# Trypanosoma brucei Tb11.02.0270 – Nucleoporin [Q386P3]

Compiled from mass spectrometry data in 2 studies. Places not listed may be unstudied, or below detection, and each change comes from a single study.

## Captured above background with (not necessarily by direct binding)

YFP-BDF3 pull-down vs untagged control, in anti-GFP pull-downs from Trypanosoma brucei bloodstream-form cells: 2.3-fold (n=3)
70R-TALE-YFP pull-down vs no-YFP control pull-down, in anti-GFP pull-downs from bloodstream-form Trypanosoma brucei Lister 427 cells: quantified only in 70R-TALE (n=3)
TelR-TALE-YFP pull-down vs no-YFP control pull-down, in anti-GFP pull-downs from bloodstream-form Trypanosoma brucei Lister 427 cells: quantified only in TelR-TALE (n=3)